**Sus scrofa GTP-binding protein 8 (GTPBP8)**

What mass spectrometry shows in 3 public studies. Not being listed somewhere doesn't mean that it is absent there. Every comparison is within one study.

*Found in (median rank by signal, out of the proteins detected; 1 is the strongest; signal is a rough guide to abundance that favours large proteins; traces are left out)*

• anterior pituitary cells; rank 2800 of 6400 (1 study)
• pancreas; rank 3900 of 6900 (1 study)
• pancreatic ductal organoids; rank 4500 of 8300 (1 study)